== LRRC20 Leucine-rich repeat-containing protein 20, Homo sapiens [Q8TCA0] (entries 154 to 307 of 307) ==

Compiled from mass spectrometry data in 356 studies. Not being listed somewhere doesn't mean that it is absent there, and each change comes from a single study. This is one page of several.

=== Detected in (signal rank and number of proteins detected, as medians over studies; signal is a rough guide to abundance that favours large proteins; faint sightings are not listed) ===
A549-ACE2 cells (Homo sapiens with Severe acute respiratory syndrome-related coronavirus): no. 3800 of 5700 (1 study)
NCI-H2030 cells: no. 4000 of 6200 (1 study)
A549-ACE2 cells: no. 3800 of 5700 (1 study)
HepG2 cells: no. 4600 of 8200 (6 studies, 3600 to 5700)
prefrontal cortex: no. 4700 of 8500 (1 study)
iPSC-derived myoblasts: no. 3800 of 5700 (1 study)
mobilized peripheral blood CD34+ cells: no. 4700 of 8300 (1 study)
ML-2 cells: no. 3900 of 5800 (1 study)
AML cells: no. 4000 of 6200 (2 studies, 3900 to 4200)
colon cancer cells: no. 4000 of 6100 (1 study)
TT cells: no. 4600 of 8100 (1 study)
K562 cells: no. 4300 of 7100 (7 studies, 3000 to 5600)
lung: no. 4800 of 8800 (3 studies, 3600 to 6400)
A549-hACE2 cells (Homo sapiens with Severe acute respiratory syndrome coronavirus 2): no. 4200 of 6700 (1 study)
liver: no. 4500 of 7500 (2 studies, 3900 to 5100)
LS180 cells: no. 5400 of 11000 (1 study)
A549 cells (Homo sapiens with Severe acute respiratory syndrome coronavirus 2): no. 4000 of 6000 (2 studies, 3000 to 5000)
HCT116 cells: no. 4300 of 6900 (10 studies, middle half 3200 to 5200)
A549-hACE2 cells: no. 4300 of 6700 (1 study)
MD55A3 cells: no. 4600 of 7700 (1 study)
AsPC-1 cells: no. 4300 of 6700 (1 study)
HEK293T cells: no. 4800 of 8000 (10 studies, middle half 4400 to 5000)
iPSC-derived retinal pigment epithelium: no. 4700 of 7600 (1 study)
HEK293 Flp-In cells: no. 4900 of 8400 (1 study)
induced pluripotent stem cells: no. 4800 of 7900 (7 studies, 3700 to 5400)
hippocampal graft (Homo sapiens with Mus musculus): no. 4700 of 7600 (1 study)
293T cells: no. 4700 of 7600 (1 study)
urothelial cells (Homo sapiens with BK polyomavirus): no. 4700 of 7500 (1 study)
urothelial cells: no. 4800 of 7500 (1 study)
293T cells (Homo sapiens with Severe acute respiratory syndrome coronavirus 2): no. 4800 of 7600 (1 study)
induced neurons: no. 4800 of 7600 (3 studies, 2300 to 5200)
MM.1S cells: no. 4600 of 7000 (3 studies, 980 to 4600)
SUM159PT cells: no. 4400 of 6400 (1 study)
Hep3B2.1-7 cells: no. 4500 of 6600 (1 study)
HaCaT cells (Homo sapiens with Human alphaherpesvirus 1): no. 4500 of 6600 (1 study)
Huh7 cells: no. 5000 of 8200 (5 studies, 3900 to 6300)
iPSC-derived astrocytes (Homo sapiens with JC polyomavirus): no. 4900 of 7600 (1 study)
U-87 MG cells: no. 4800 of 7400 (1 study)
colorectal tumor: no. 5600 of 10000 (1 study)
HFFF2 cells (Homo sapiens with Human betaherpesvirus 5): no. 4700 of 6800 (1 study)
RKO cells: no. 4900 of 7400 (1 study)
CD34+ hematopoietic stem/progenitor cells: no. 4800 of 7000 (1 study)
MFM223 and MDA-MB-231 cells: no. 4800 of 6900 (1 study)
HFFF-TERT fibroblasts (Homo sapiens with Human betaherpesvirus 5): no. 5000 of 7800 (1 study)
HEK293 cells: no. 5100 of 7900 (6 studies, 4300 to 6100)
LS1034 cells: no. 5100 of 7900 (1 study)
Mast97 cells: no. 5400 of 8700 (1 study)
Huh7 cells (Homo sapiens with Severe acute respiratory syndrome coronavirus 2): no. 5000 of 7600 (1 study)
endothelial colony forming cells: no. 5300 of 8300 (1 study)
SNU-C5 cells: no. 5200 of 8000 (1 study)
fibroblasts: no. 5000 of 7300 (1 study)
A431 cells: no. 5200 of 7900 (1 study)
A-498 cells: no. 5000 of 7400 (1 study)
fibroblasts (Homo sapiens with Murine respirovirus): no. 5000 of 7300 (1 study)
D283 Med cells: no. 5700 of 9600 (1 study)
SNU-C5 cells (Homo sapiens with Escherichia coli): no. 5600 of 9100 (1 study)
colon organoids: no. 5100 of 7500 (1 study)
prostate cancer cells: no. 5800 of 9600 (1 study)
BLM cells: no. 5200 of 7700 (1 study)
lentoid bodies: no. 5700 of 8700 (1 study)
T-REx-293 cells: no. 5800 of 8900 (1 study)
MAST109 cells: no. 5800 of 8700 (1 study)
PSN1 cells: no. 5800 of 8900 (1 study)
NALM-6 cells: no. 5600 of 8100 (1 study)
KYSE-270 cells: no. 5700 of 8300 (1 study)
Merkel cell carcinoma xenograft tumor (Homo sapiens with Mus musculus): no. 6700 of 11000 (1 study)
KCNR cells: no. 6100 of 8700 (1 study)
HT-1080 cells: no. 6200 of 8900 (1 study)

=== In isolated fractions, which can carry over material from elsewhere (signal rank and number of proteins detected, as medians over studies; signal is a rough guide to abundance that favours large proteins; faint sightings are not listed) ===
MDA-MB-231 cells, cytosol: no. 1300 of 4200 (1 study)

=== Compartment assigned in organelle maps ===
cytosol: U2OS cells, NCI-H1568 cells, HEK293 cells, SGBS adipocytes, SGBS preadipocytes, iNeurons, A549 cells

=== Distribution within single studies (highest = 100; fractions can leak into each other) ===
prostate cancer cell lines 100, pleura cancer cell lines 64, autonomic ganglia cancer cell lines 60, bone cancer cell lines 55, down to thyroid cancer cells 21
HCC1143 cells 100, MCF7 cells 62, CAL-51 cells 56, MDA-MB-157 cells 43, down to BT-20 cells 28
SUM185PE cells 100, HCC2157 cells 55, HCC1937 cells 45, MDA-MB-231 cells 39, down to BT-549 cells 30
SH-4 cells 100, SK-MEL-1 cells 41, G-361 cells 40, SK-MEL-3 cells 30, down to RPMI-7951 cells 20
COR-L24 cells 100, SU.86.86 cells 67, TT cells 45, KYSE-270 cells 21
Jurkat cells 100, SK-N-AS cells 86, HEK293T cells 74, CAL-33 cells 18
U2OS cells 100, RPE1 cells 25, HCT116 cells 15, HEK293T cells 12
HLE cells 100, PH5CH hepatocytes 69, HLF cells 49, Huh7 cells 16, down to HuH-6 cells 9
LPS141 cells 100, Jurkat cells 59, MCF7 cells 52, A431 cells 37, down to NCI-H1975 cells 15
PANC-1 cells 100, HPAC cells 73, Panc 10.05 cells 66, AsPC-1 cells 41, down to SW1990 cells 12
U2OS cells 100, Jurkat cells 57, GAMG cells 39, HepG2 cells 22, down to HEK293 cells 4
PH5CM-LTb1 cells 100, HLE cells 96, PH5CH-LTm cells 77, PH5CH cells 66, down to Huh-6 cells 9
ES-2 cells 100, A2780 cells 67, IGROV1 cells 65, CaOV3 cells 55, down to KURAMOCHI cells 12
fractions of neural stem cells: cytosol 100, whole 90, nucleus 22

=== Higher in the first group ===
primary B cells isolated from human peripheral blood and cultured | EBV infection (4 days) vs uninfected | 8.4× (n=3)
primary B cells isolated from human peripheral blood and cultured | EBV infection (7 days) vs uninfected | 11× (n=3)
primary B cells isolated from human peripheral blood and cultured | EBV infection (14 days) vs uninfected | 13× (n=3)
primary B cells isolated from human peripheral blood and cultured | EBV infection (28 days) vs uninfected | 10× (n=3)
primary normal human bronchial epithelial cells (NHBE) grown in culture | DZNep vs vehicle, SARS-CoV infected | 1.6× (n=6)
human Calu-3 cells | SARS-CoV-2 infection (24 h) vs mock | 1.6× (n=3)
human clear cell renal cell carcinoma (ccRCC) cell line cells | STBD1 siRNA knockdown vs control siRNA | 2.3× (n=3)
human cerebral organoids derived from stem cells | day 43 vs day 0 of differentiation | 1.7× (n=4)
human cerebral organoids derived from stem cells | day 70 vs day 0 of differentiation | 2.2× (n=4)
human cerebral organoids derived from stem cells | day 120 vs day 0 of differentiation | 1.9× (n=4)
normal human dermal fibroblasts cultured in vitro | conversion into adipocyte-like cells vs non-converted fibroblasts | quantified only in Adipocyte-like (n=6)
patient-derived GNS166 glioma stem cells cultured as adherent neural stem cell cultures | 5 µM FRB44 vs untreated | 1.8× (n=4)
patient-derived GNS166 glioma stem cells cultured as adherent neural stem cell cultures | 5 µM FRB56 vs untreated | 2× (n=4)
human HCT116 cells with auxin-inducible degron-tagged UPF1 | auxin-induced UPF1 depletion (24 h) vs DMSO | 1.7× (n=4)
human HEK293T cells | chronic heat stress 39 °C for 4 days vs 37 °C, Hsp90β knockout | 1.6× (n=3)
human Huh7 hepatoma cells | SARS-CoV infection (48 h) vs mock | 1.3× (n=3)
H9 human embryonic stem cells differentiating into induced neurons by NGN2 induction | day 6 vs day 0 of neuronal differentiation | 1.8× (n=2)
H9 human embryonic stem cells differentiating into induced neurons by NGN2 induction | day 8 vs day 0 of neuronal differentiation | 2× (n=2)
H9 human embryonic stem cells differentiating into induced neurons by NGN2 induction | day 10 vs day 0 of neuronal differentiation | 2.4× (n=2)
H9 human embryonic stem cells differentiating into induced neurons by NGN2 induction | day 12 vs day 0 of neuronal differentiation | 2.5× (n=2)
human induced pluripotent stem cells 201B7 vs human dermal fibroblasts HDF1388 in culture | iPSC 201B7 vs parental dermal fibroblasts | 2.2× (n=3)
human KOLF2.1J iPSCs differentiated into neurons in culture | day 10 of neuronal differentiation vs undifferentiated iPSCs | 2.1× (n=5)
human KOLF2.1J iPSCs differentiated into neurons in culture | day 14 of neuronal differentiation vs undifferentiated iPSCs | 2.4× (n=5)
human KOLF2.1J iPSCs differentiated into neurons in culture | day 21 of neuronal differentiation vs undifferentiated iPSCs | 2.6× (n=5)
human KOLF2.1J iPSCs differentiated into neurons in culture | day 28 of neuronal differentiation vs undifferentiated iPSCs | 2× (n=5)
human MDA-MB-231 breast cancer cells | Melbourne Medium vs conventional DMEM, both in 2D culture | 2.3× (n=4)
human OCI-Ly8 diffuse large B cell lymphoma cells | EZH2 inhibitor vs DMSO | 1.6× (n=4)
human OCI-Ly8 diffuse large B cell lymphoma cells | DOT1L inhibitor plus EZH2 inhibitor vs DMSO | 2× (n=4)
human PANC-1 pancreatic cancer cells | RMC-7977 (168 h) vs DMSO | 2.5× (n=3)
human pancreatic ductal adenocarcinoma cells | sotorasib plus JWJ-01-306 vs sotorasib alone (3 days) | 1.7× (n=3)
human pancreatic ductal adenocarcinoma cells | JWJ-01-306 (5 days) vs DMSO | 1.8× (n=3)
human pancreatic ductal adenocarcinoma cells | sotorasib plus JWJ-01-306 vs sotorasib alone (5 days) | 2× (n=3)
human PC3 prostate cancer cells vs human RWPE-1 benign prostate epithelial cells | PC3 prostate cancer cells vs benign RWPE-1 cells, both in MEM | 2.3× (n=3)
post-mortem middle temporal lobe grey matter from human donors | early-onset Alzheimer's disease vs age-matched cognitively unimpaired younger controls | 1.7× (n=11)

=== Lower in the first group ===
human 22Rv1 prostate cancer cells vs human RWPE-1 benign prostate epithelial cells | 22Rv1 prostate cancer cells vs benign RWPE-1 cells, both in MEM | 1.8× (n=3)
human A1847 ovarian cancer cells | thalidomide-degrader-resistant vs parental | 1.7× (n=4)
human A549 cells | NS1 G184R vs NS1 G184 virus (dsRNA-binding mutant, F103/M106 background) | 1.6× (n=6)
cultured human cells | FBL knockdown vs scrambled control, 96 h | 1.4× (n=3)
human HCCLM3 hepatocellular carcinoma cells | TGFB1 (10 ng/mL, 48 h) vs untreated | 3× (n=3)
proliferative early-passage human IMR90 lung fibroblasts | DMAG-17 (3 days) vs untreated | 1.8× (n=3)
H9 human embryonic stem cells differentiating into induced neurons by NGN2 induction | day 1 vs day 0 of neuronal differentiation | 1.5× (n=2)
human induced pluripotent stem cells differentiated into keratinocytes in culture | day 17 of differentiation vs day 0 | quantified only in Day 0 (n=5)
human iPSC-derived (KOLF2.1J) neurons differentiated for 21 days | HSV-1 (MOI 1, 5 days) vs mock infection | 1.8× (n=3)
human Ff-I01 iPSCs differentiated into hepatocyte-like cells in 2D culture | day 4 of differentiation vs day 0 iPSCs | 1.9× (n=2)
human Ff-I01 iPSCs differentiated into hepatocyte-like cells in 2D culture | day 7 of differentiation vs day 0 iPSCs | 4.5× (n=3)
human Ff-I01 iPSCs differentiated into hepatocyte-like cells in 2D culture | day 9 of differentiation vs day 0 iPSCs | 4.9× (n=3)
human Ff-I01 iPSCs differentiated into hepatocyte-like cells in 2D culture | day 11 of differentiation vs day 0 iPSCs | 6.1× (n=3); this study has 3 more such comparisons
human jejunal enteroids derived from adult stem cells | basal-out suspension culture vs Matrigel culture, both in differentiation medium for 6 days | 4.4× (n=4)
human jejunal enteroids derived from adult stem cells | apical-out suspension culture vs Matrigel culture, both in differentiation medium for 6 days | 3.6× (n=4)
human K029A melanoma cells | pitavastatin (24 h) vs DMSO, in BRAF-inhibitor resistant cells | 1.3× (n=3)
human LNCaP cells grown in charcoal-stripped serum medium | 10 nM R1881 vs ethanol vehicle | 1.8× (n=3)
early-stage non-small cell lung cancer tumours | squamous cell carcinoma vs adenocarcinoma | 1.5× (n=32)
human LX2 hepatic stellate cells | A-83-01 vs no inhibitor, both with TGFb | 1.5× (n=3)
human LX-2 hepatic stellate cell line lysates | TGF-β1 vs untreated | 1.7× (n=6)
human PaTu-8902 pancreatic cancer cells | 500 nM brequinar (7 days) vs DMSO | 1.3× (n=3)
human PC-3 prostate cancer cells | long-term zinc treatment vs untreated | 2× (n=3)
human ReNcell neural stem cells differentiated into neurons | day 18 vs day 0 of neuronal induction, 3D culture | 1.4× (n=2)
in vitro differentiated human SGBS adipocytes | 10 µM TBBPA vs DMSO (8 days) | 1.7× (n=4)
human SK-HEP-1 hepatocellular carcinoma cells | 3D culture vs 2D culture | 1.7× (n=4)
human THP-1 cells | Semliki Forest virus infection vs mock | 1.8× (n=4)
human U1 promonocytic cells latently infected with HIV-1 | prostratin vs untreated | 1.5× (n=3)
human UM-Chor1 chordoma cells expressing Cas9 | TBXT-inhibiting DARPin D4 vs control DARPin E3_5, both with non-targeting sgRNA | 3× (n=3)
human WERI-RB1 retinoblastoma cells | etoposide-resistant WERI-ETOR vs parental WERI-RB1 | 1.9× (n=5)

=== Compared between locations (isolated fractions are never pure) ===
Homo sapiens | HepG2 cells vs PH5CH hepatocytes | 4.9× lower (n=3)
Homo sapiens iPSC-derived cortical neurons | neurites vs somata, wild-type ZNF804A | 2.1× higher (n=5)
human neural stem cells | nucleus vs whole cell input | 3× lower (n=4)
human neural stem cells | nucleus vs cytosol | 3.8× lower (n=4)
Homo sapiens | islets vs exocrine tissue, non-pregnant | 1.6× higher (n=6)

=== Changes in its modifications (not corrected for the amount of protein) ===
S175 phosphorylation (Q8TCA0): human PANC-1 pancreatic carcinoma cells | vvDD-IL2 vaccinia virus infection vs mock | 1.3× lower (n=4)
S175 phosphorylation (Q8TCA0): human SW-480 colorectal adenocarcinoma cells | LB-100 (4 µM, 12 h) vs untreated | 2.8× higher (n=4)